CXADR CXADR Ig-like cell adhesion molecule, Chlorocebus sabaeus

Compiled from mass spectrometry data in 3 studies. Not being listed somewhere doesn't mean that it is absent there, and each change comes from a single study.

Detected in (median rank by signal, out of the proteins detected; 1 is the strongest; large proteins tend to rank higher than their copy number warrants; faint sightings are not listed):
- COS-7 cells  no. 1800 of 7900 (1 study)
- Vero E6 cells (Chlorocebus sabaeus with Severe acute respiratory syndrome coronavirus 2)  no. 1500 of 5200 (2 studies, 900 to 2000)
- Vero E6 cells  no. 1600 of 5100 (2 studies, 920 to 2200)